# Arabidopsis thaliana RPL14A (Large ribosomal subunit protein eL14z)

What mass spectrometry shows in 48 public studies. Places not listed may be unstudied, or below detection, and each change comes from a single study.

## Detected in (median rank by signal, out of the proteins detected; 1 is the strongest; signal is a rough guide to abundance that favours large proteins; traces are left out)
  cultured cells — rank 170 of 3500 (3 studies, 100 to 1100)
  seedling (Arabidopsis thaliana with Actinacidiphila bryophytorum) — rank 270 of 2400 (1 study)
  seedling (Arabidopsis thaliana with Actinacidiphila cocklensis) — rank 330 of 2400 (1 study)
  rosette — rank 450 of 3800 (3 studies, 380 to 1600)
  embryo — rank 500 of 1900 (1 study)
  cell suspension culture — rank 840 of 4800 (1 study)
  root — rank 1200 of 5700 (6 studies, 620 to 1600)
  seed — rank 1500 of 7800 (1 study)
  seedling — rank 1200 of 4200 (14 studies, middle half 680 to 1900)
  dry seed — rank 1100 of 2800 (1 study)
  whole plant — rank 1400 of 4600 (4 studies, 700 to 1500)
  shoot — rank 1600 of 4400 (5 studies, 800 to 2200)
  leaf epidermis — rank 1600 of 3700 (1 study)
  leaf — rank 1700 of 3200 (6 studies, 480 to 2400)
  mature pollen — rank 2000 of 3700 (1 study)

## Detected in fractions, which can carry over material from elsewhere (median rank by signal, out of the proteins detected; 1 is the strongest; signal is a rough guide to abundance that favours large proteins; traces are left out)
  seed, monosomes — rank 170 of 6300 (1 study)
  leaf, membranes — rank 560 of 2600 (1 study)
  seed, polysomes — rank 970 of 5300 (1 study)
  cultured cells, clathrin-coated vesicles — rank 800 of 3400 (1 study)
  cell suspension culture, soluble fraction — rank 1100 of 6000 (1 study)
  root, plasma membrane — rank 1100 of 4800 (1 study)

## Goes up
  phosphate vs phosphate-starved [Arabidopsis thaliana suspension cell cultures]: 1.7x (n=4)

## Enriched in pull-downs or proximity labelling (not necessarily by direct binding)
  UV crosslinked vs non-crosslinked oligo(dT) capture [oligo(dT) RNA interactome capture pull-downs from leaves of mature Arabidopsis thaliana Col-0 plants]: quantified only in UV crosslinked (n=4)
  RPL18 pull-down vs Col-0 control [immunoprecipitates from mitochondria-enriched fractions of Arabidopsis thaliana seedlings]: quantified only in RPL18 IP (n=2)